Pseudomonas aeruginosa Carboxymuconolactone decarboxylase-like domain-containing protein (PA2331)

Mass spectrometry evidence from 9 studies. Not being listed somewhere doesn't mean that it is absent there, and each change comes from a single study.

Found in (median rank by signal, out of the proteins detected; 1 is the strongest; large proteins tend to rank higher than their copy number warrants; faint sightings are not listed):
• cultured cells | no. 440 of 3100 (8 studies, middle half 320 to 650)
• cultured cells (Pseudomonas aeruginosa with Pseudomonas phage phiKZ) | no. 720 of 3300 (1 study)

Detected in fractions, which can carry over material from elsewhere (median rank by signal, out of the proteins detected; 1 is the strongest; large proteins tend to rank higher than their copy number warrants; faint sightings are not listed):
• cultured cells, soluble fraction | no. 170 of 2200 (1 study)

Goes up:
• hydrogen peroxide (2 h) vs untreated 2 h control — Pseudomonas aeruginosa clinical isolate LESB58 grown in cation-adjusted Mueller-Hinton broth — 3.1× (n=4)
• 10 µM D3 vs DMSO — Pseudomonas aeruginosa PAO1 cells — 1.8× (n=4)

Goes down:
• carbenicillin (4 h) vs untreated 4 h control — Pseudomonas aeruginosa clinical isolate LESB58 grown in cation-adjusted Mueller-Hinton broth — 1.6× (n=4)
• oxaborole-resistant mutant 5 vs wild type — Pseudomonas aeruginosa cultured in LB medium to early stationary phase — 3.1× (n=4)
• oxaborole-resistant mutant 7 vs wild type — Pseudomonas aeruginosa cultured in LB medium to early stationary phase — 2.7× (n=4)
• oxaborole-resistant mutant 10 vs wild type — Pseudomonas aeruginosa cultured in LB medium to early stationary phase — 5.8× (n=4)
• oxaborole-resistant mutant 11 vs wild type — Pseudomonas aeruginosa cultured in LB medium to early stationary phase — 7.8× (n=4)